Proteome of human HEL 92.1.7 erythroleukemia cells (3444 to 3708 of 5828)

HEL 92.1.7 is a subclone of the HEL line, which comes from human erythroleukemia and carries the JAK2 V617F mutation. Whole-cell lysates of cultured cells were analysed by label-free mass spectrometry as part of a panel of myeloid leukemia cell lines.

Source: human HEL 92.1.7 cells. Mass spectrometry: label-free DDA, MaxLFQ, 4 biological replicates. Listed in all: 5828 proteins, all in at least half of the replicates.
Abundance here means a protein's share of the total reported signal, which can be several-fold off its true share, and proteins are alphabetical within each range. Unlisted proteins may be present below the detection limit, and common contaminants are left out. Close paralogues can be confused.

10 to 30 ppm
- ABCB6 – ATP-binding cassette sub-family B member 6
- ABT1 – Activator of basal transcription 1
- ACADSB – Short/branched chain specific acyl-CoA dehydrogenase, mitochondrial
- ACBD6 – Acyl-CoA-binding domain-containing protein 6
- ACTR10 – Actin-related protein 10
- ALAD – Delta-aminolevulinic acid dehydratase
- ALDH6A1 – Methylmalonate-semialdehyde/malonate-semialdehyde dehydrogenase [acylating], mitochondrial
- ALKBH5 – RNA demethylase ALKBH5
- ALOX12 – Polyunsaturated fatty acid lipoxygenase ALOX12
- ANAPC2 – Anaphase-promoting complex subunit 2
- ANAPC5 – Anaphase-promoting complex subunit 5
- ANO6 – Anoctamin-6
- APAF1 – Apoptotic protease-activating factor 1
- APIP – Methylthioribulose-1-phosphate dehydratase
- ARAP1 – Arf-GAP with Rho-GAP domain, ANK repeat and PH domain-containing protein 1
- ARFGAP1 – ADP-ribosylation factor GTPase-activating protein 1
- ARFGAP3 – ADP-ribosylation factor GTPase-activating protein 3
- ARFGEF2 – Brefeldin A-inhibited guanine nucleotide-exchange protein 2
- ARHGEF18 – Rho guanine nucleotide exchange factor 18
- ARID3B – AT-rich interactive domain-containing protein 3B
- ARIH2 – E3 ubiquitin-protein ligase ARIH2
- ATPAF1 – ATP synthase mitochondrial F1 complex assembly factor 1
- BCKDHB – 2-oxoisovalerate dehydrogenase subunit beta, mitochondrial
- BCR – Breakpoint cluster region protein
- BCS1L – Mitochondrial chaperone BCS1
- BDH1 – D-beta-hydroxybutyrate dehydrogenase, mitochondrial
- BPNT2 – Golgi-resident adenosine 3',5'-bisphosphate 3'-phosphatase
- BRAP – BRCA1-associated protein
- BRD7 – Bromodomain-containing protein 7
- C12orf57 – Protein C10
- C19orf25 – UPF0449 protein C19orf25
- CARD8 – Caspase recruitment domain-containing protein 8
- CCNB1 – G2/mitotic-specific cyclin-B1
- CDC20 – Cell division cycle protein 20 homolog
- CDC37L1 – Hsp90 co-chaperone Cdc37-like 1
- CDK13 – Cyclin-dependent kinase 13
- CDK5 – Cyclin-dependent kinase 5
- CDKN2C – Cyclin-dependent kinase 4 inhibitor C
- CEP85 – Centrosomal protein of 85 kDa
- CGAS – Cyclic GMP-AMP synthase
- CHCHD5 – Coiled-coil-helix-coiled-coil-helix domain-containing protein 5
- CHCHD6 – MICOS complex subunit MIC25
- CHEK2 – Serine/threonine-protein kinase Chk2
- CHLSN – Protein cholesin
- CHMP2A – Charged multivesicular body protein 2a
- CIAO3 – Cytosolic iron-sulfur assembly component 3
- CLPTM1L – Lipid scramblase CLPTM1L
- CMIP – C-Maf-inducing protein
- CMTR1 – Cap-specific mRNA (nucleoside-2'-O-)-methyltransferase 1
- CNOT4 – CCR4-NOT transcription complex subunit 4
- COG1 – Conserved oligomeric Golgi complex subunit 1
- COG4 – Conserved oligomeric Golgi complex subunit 4
- COMMD1 – COMM domain-containing protein 1
- COQ5 – 2-methoxy-6-polyprenyl-1,4-benzoquinol methylase, mitochondrial
- COQ8A – Atypical kinase COQ8A, mitochondrial
- COX15 – Heme A synthase COX15
- CPQ – Carboxypeptidase Q
- CRK – Adapter molecule crk
- CSNK1D – Casein kinase I isoform delta
- CYB5R1 – NADH-cytochrome b5 reductase 1
- DCTN6 – Dynactin subunit 6
- DDX49 – Probable ATP-dependent RNA helicase DDX49
- DHRS7B – Dehydrogenase/reductase SDR family member 7B
- DMAP1 – DNA methyltransferase 1-associated protein 1
- DNAJA4 – DnaJ homolog subfamily A member 4
- DNAJB12 – DnaJ homolog subfamily B member 12
- DNTTIP1 – Deoxynucleotidyltransferase terminal-interacting protein 1
- DPAGT1 – UDP-N-acetylglucosamine--dolichyl-phosphate N-acetylglucosaminephosphotransferase
- DPM3 – Dolichol-phosphate mannosyltransferase subunit 3
- EHMT2 – Histone-lysine N-methyltransferase EHMT2
- EIF2AK4 – eIF-2-alpha kinase GCN2
- EIF4E2 – Eukaryotic translation initiation factor 4E type 2
- ELOVL5 – Very long chain fatty acid elongase 5
- EMILIN2 – EMILIN-2
- EMSY – BRCA2-interacting transcriptional repressor EMSY
- EPHX1 – Epoxide hydrolase 1
- ERBIN – Erbin
- ERCC3 – General transcription and DNA repair factor IIH helicase/translocase subunit XPB
- ERI3 – ERI1 exoribonuclease 3
- FAM118B – Protein FAM118B
- FAM20B – Glycosaminoglycan xylosylkinase
- FRRS1 – Ferric-chelate reductase 1
- FTL – Ferritin light chain
- FYB1 – FYN-binding protein 1
- GADD45GIP1 – Large ribosomal subunit protein mL64
- GALC – Galactocerebrosidase
- GCA – Grancalcin
- GDPD1 – Lysophospholipase D GDPD1
- GDPGP1 – GDP-D-glucose phosphorylase 1
- GGA3 – ADP-ribosylation factor-binding protein GGA3
- GINS2 – DNA replication complex GINS protein PSF2
- GNPAT – Dihydroxyacetone phosphate acyltransferase
- GNPNAT1 – Glucosamine 6-phosphate N-acetyltransferase
- GOLGA4 – Golgin subfamily A member 4
- GOLPH3L – Golgi phosphoprotein 3-like
- GPATCH8 – G patch domain-containing protein 8
- GPN1 – GPN-loop GTPase 1
- GRK6 – G protein-coupled receptor kinase 6
- GTF2H2/GTF2H2C – General transcription factor IIH subunit 2
- GTPBP10 – GTP-binding protein 10
- GUK1 – Guanylate kinase
- HACD2 – Very-long-chain (3R)-3-hydroxyacyl-CoA dehydratase 2
- HDAC6 – Protein deacetylase HDAC6
- HDAC7 – Histone deacetylase 7
- HDDC2 – 5'-deoxynucleotidase HDDC2
- HDDC3 – Guanosine-3',5'-bis(diphosphate) 3'-pyrophosphohydrolase MESH1
- HIBADH – 3-hydroxyisobutyrate dehydrogenase, mitochondrial
- HMCES – Abasic site processing protein HMCES
- HOOK3 – Protein Hook homolog 3
- HPDL – 4-hydroxyphenylpyruvate dioxygenase-like protein
- HSBP1 – Heat shock factor-binding protein 1
- INTS6 – Integrator complex subunit 6
- INTS7 – Integrator complex subunit 7
- INTS9 – Integrator complex subunit 9
- IRAG2 – Inositol 1,4,5-triphosphate receptor associated 2
- IVNS1ABP – Influenza virus NS1A-binding protein
- JAGN1 – Protein jagunal homolog 1
- JMJD6 – Bifunctional arginine demethylase and lysyl-hydroxylase JMJD6
- KAT7 – Histone acetyltransferase KAT7
- KIF1B – Kinesin-like protein KIF1B
- KIF20B – Kinesin-like protein KIF20B
- KIT – Mast/stem cell growth factor receptor Kit
- KNOP1 – Lysine-rich nucleolar protein 1
- KTI12 – Protein KTI12 homolog
- LANCL2 – LanC-like protein 2
- LGALS8 – Galectin-8
- LMO7 – LIM domain only protein 7
- LNPEP – Leucyl-cystinyl aminopeptidase
- LYRM7 – Complex III assembly factor LYRM7
- MAP3K20 – Mitogen-activated protein kinase kinase kinase 20
- MAPK3 – Mitogen-activated protein kinase 3
- MBD2 – Methyl-CpG-binding domain protein 2
- MCM3AP – Germinal-center associated nuclear protein
- MED16 – Mediator of RNA polymerase II transcription subunit 16
- MKRN2 – E3 ubiquitin-protein ligase makorin-2
- MPDU1 – Mannose-P-dolichol utilization defect 1 protein
- MPG – DNA-3-methyladenine glycosylase
- MRI1 – Methylthioribose-1-phosphate isomerase
- MRM1 – rRNA methyltransferase 1, mitochondrial
- MRPL24 – Large ribosomal subunit protein uL24m
- MRPL40 – Large ribosomal subunit protein mL40
- MRPL48 – Large ribosomal subunit protein mL48
- MSRA – Mitochondrial peptide methionine sulfoxide reductase
- MT-ATP8 – ATP synthase F(0) complex subunit 8
- MTHFR – Methylenetetrahydrofolate reductase (NADPH)
- MTIF3 – Translation initiation factor IF-3, mitochondrial
- MTMR6 – Phosphatidylinositol-3,5-bisphosphate 3-phosphatase MTMR6
- MYEF2 – Myelin expression factor 2
- MYO1D – Unconventional myosin-Id
- NADK2 – NAD kinase 2, mitochondrial
- NAF1 – H/ACA ribonucleoprotein complex non-core subunit NAF1
- NCK1 – SH2/SH3 adapter protein NCK1
- NECTIN2 – Nectin-2
- NFKBIB – NF-kappa-B inhibitor beta
- NFYC – Nuclear transcription factor Y subunit gamma
- NISCH – Nischarin
- NLE1 – Notchless protein homolog 1
- NLRP2 – NACHT, LRR and PYD domains-containing protein 2
- NMRAL1 – NmrA-like family domain-containing protein 1
- NSUN4 – 5-cytosine rRNA methyltransferase NSUN4
- NTPCR – Cancer-related nucleoside-triphosphatase
- NUMB – Protein numb homolog
- OBI1 – ORC ubiquitin ligase 1
- ORMDL1 – ORM1-like protein 1
- OSBPL11 – Oxysterol-binding protein-related protein 11
- OSBPL6 – Oxysterol-binding protein-related protein 6
- PACS1 – Phosphofurin acidic cluster sorting protein 1
- PAIP2 – Polyadenylate-binding protein-interacting protein 2
- PATL1 – Protein PAT1 homolog 1
- PCGF1 – Polycomb group RING finger protein 1
- PEX11B – Peroxisomal membrane protein 11B
- PHF20L1 – PHD finger protein 20-like protein 1
- PIEZO1 – Piezo-type mechanosensitive ion channel component 1
- PIGK – GPI-anchor transamidase
- PIKFYVE – 1-phosphatidylinositol 3-phosphate 5-kinase
- PIP4K2C – Phosphatidylinositol 5-phosphate 4-kinase type-2 gamma
- PM20D2 – Xaa-Arg dipeptidase
- POLR1F – DNA-directed RNA polymerase I subunit RPA43
- POLR2G – DNA-directed RNA polymerase II subunit RPB7
- POLR3B – DNA-directed RNA polymerase III subunit RPC2
- POLRMT – DNA-directed RNA polymerase, mitochondrial
- PPP1R9A – Neurabin-1
- PPP4R1 – Serine/threonine-protein phosphatase 4 regulatory subunit 1
- PRC1 – Protein regulator of cytokinesis 1
- PRDM2 – PR domain zinc finger protein 2
- PRKAB1 – 5'-AMP-activated protein kinase subunit beta-1
- PTK2B – Protein-tyrosine kinase 2-beta
- PUS3 – tRNA pseudouridine(38/39) synthase
- PYCARD – Apoptosis-associated speck-like protein containing a CARD
- QDPR – Dihydropteridine reductase
- QTRT1 – Queuine tRNA-ribosyltransferase catalytic subunit 1
- RAB4A – Ras-related protein Rab-4A
- RAB5A – Ras-related protein Rab-5A
- RABGAP1 – Rab GTPase-activating protein 1
- RAF1 – RAF proto-oncogene serine/threonine-protein kinase
- RALBP1 – RalA-binding protein 1
- RAMAC – RNA guanine-N7 methyltransferase activating subunit
- RAP1A – Ras-related protein Rap-1A
- RB1CC1 – RB1-inducible coiled-coil protein 1
- RBM33 – RNA-binding protein 33
- RFK – Riboflavin kinase
- RFTN1 – Raftlin
- RHEB – GTP-binding protein Rheb
- RIOK1 – Serine/threonine-protein kinase RIO1
- RIPK1 – Receptor-interacting serine/threonine-protein kinase 1
- RMND5A – E3 ubiquitin-protein transferase RMND5A
- RNF113A – E3 ubiquitin-protein ligase RNF113A
- RNF123 – E3 ubiquitin-protein ligase RNF123
- RPAP1 – RNA polymerase II-associated protein 1
- RPP40 – Ribonuclease P protein subunit p40
- RRAGA/RRAGB – Ras-related GTP-binding protein A
- RSRC1 – Serine/Arginine-related protein 53
- SAMD1 – Sterile alpha motif domain-containing protein 1
- SDF2 – Stromal cell-derived factor 2
- SELENOF – Selenoprotein F
- SETD2 – Histone-lysine N-methyltransferase SETD2
- SHKBP1 – SH3KBP1-binding protein 1
- SLC1A4 – Neutral amino acid transporter A
- SLC25A4 – ADP/ATP translocase 1
- SLC4A7 – Sodium bicarbonate cotransporter 3
- SLC7A1 – High affinity cationic amino acid transporter 1
- SLMAP – Sarcolemmal membrane-associated protein
- SMG1 – Serine/threonine-protein kinase SMG1
- SMTN – Smoothelin
- SNAPIN – SNARE-associated protein Snapin
- SPINT2 – Kunitz-type protease inhibitor 2
- SRA1 – Steroid receptor RNA activator 1
- SRFBP1 – Serum response factor-binding protein 1
- SRP19 – Signal recognition particle 19 kDa protein
- STK38 – Serine/threonine-protein kinase 38
- STRIP1 – Striatin-interacting protein 1
- SYAP1 – Synapse-associated protein 1
- SYF2 – Pre-mRNA-splicing factor SYF2
- SZRD1 – SUZ RNA-binding domain-containing
- TAF2 – Transcription initiation factor TFIID subunit 2
- TAF4 – Transcription initiation factor TFIID subunit 4
- TDP1 – Tyrosyl-DNA phosphodiesterase 1
- TESC – Calcineurin B homologous protein 3
- THBS1 – Thrombospondin-1
- TIMELESS – Protein timeless homolog
- TIMM21 – Mitochondrial import inner membrane translocase subunit Tim21
- TJP2 – Tight junction protein 2
- TMED7/TICAM2 – Transmembrane emp24 domain-containing protein 7
- TMED8 – Protein TMED8
- TMEM165 – Putative divalent cation/proton antiporter TMEM165
- TMEM30A – Cell cycle control protein 50A
- TMEM41A – Transmembrane protein 41A
- TMEM69 – Transmembrane protein 69
- TNFAIP8L2 – Tumor necrosis factor alpha-induced protein 8-like protein 2
- TOR3A – Torsin-3A
- TRMT11 – tRNA (guanine(10)-N(2))-methyltransferase TRMT11
- TSC22D4 – TSC22 domain family protein 4
- TUBA1A – Tubulin alpha-1A chain
- UBE2J1 – Ubiquitin-conjugating enzyme E2 J1
- UBFD1 – Ubiquitin domain-containing protein UBFD1
- UBR2 – E3 ubiquitin-protein ligase UBR2
- UHRF2 – E3 ubiquitin-protein ligase UHRF2
- USE1 – Vesicle transport protein USE1
- USP16 – Ubiquitin carboxyl-terminal hydrolase 16
- UTP23 – rRNA-processing protein UTP23 homolog
- VPS35L – VPS35 endosomal protein-sorting factor-like
- VPS8 – Vacuolar protein sorting-associated protein 8 homolog
- WASHC4 – WASH complex subunit 4
- XPO6 – Exportin-6
- YDJC – Carbohydrate deacetylase